# FADD – Fas associated via death domain, Gallus gallus

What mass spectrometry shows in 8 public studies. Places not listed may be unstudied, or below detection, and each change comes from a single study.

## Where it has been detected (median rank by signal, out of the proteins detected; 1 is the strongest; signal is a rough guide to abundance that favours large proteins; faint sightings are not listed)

* liver [rank 870 of 5300 (1 study)]
* midbrain [rank 1100 of 5800 (1 study)]
* chondrogenic micromass culture [rank 1300 of 5900 (1 study)]
* brain [rank 2000 of 6300 (1 study)]
* DT40 cells [rank 2300 of 5100 (2 studies, 1700 to 2800)]
* bursa of Fabricius (Gallus gallus with Reticuloendotheliosis virus) [rank 2800 of 5600 (1 study)]

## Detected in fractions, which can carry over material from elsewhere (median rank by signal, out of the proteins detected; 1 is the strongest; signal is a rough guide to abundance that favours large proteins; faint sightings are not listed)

* DT40 cells, chromatin [rank 1000 of 4200 (1 study)]

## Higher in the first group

* day 15 vs day 1 of chondrogenic culture, in chondrogenic micromass cultures from chicken embryonic limb bud chondroprogenitor cells: 2.1x (n=3)

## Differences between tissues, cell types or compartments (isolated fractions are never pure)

* migrasomes (trypsin) vs cell body, in Gallus gallus embryo cells: 1.6x lower (n=2)